# RGD1565368 Glyceraldehyde-3-phosphate dehydrogenase in Rattus norvegicus

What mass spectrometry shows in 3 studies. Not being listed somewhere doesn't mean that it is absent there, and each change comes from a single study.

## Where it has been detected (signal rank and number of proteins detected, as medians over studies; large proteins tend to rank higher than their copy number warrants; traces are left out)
* neurointermediate lobe of pituitary — rank 17 of 7800 (1 study)
* cardiomyocytes — rank 1100 of 5500 (1 study)

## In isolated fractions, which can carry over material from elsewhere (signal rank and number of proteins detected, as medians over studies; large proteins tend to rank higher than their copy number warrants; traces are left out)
* L6 myoblasts, membranes — rank 290 of 6200 (1 study)

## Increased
* membrane-enriched fraction of rat L6 myoblast cell line differentiated into myotubes | 3 days of differentiation vs undifferentiated myoblasts | 2.4-fold (n=3)
* membrane-enriched fraction of rat L6 myoblast cell line differentiated into myotubes | 7-day myotubes vs undifferentiated myoblasts | 3.9-fold (n=3)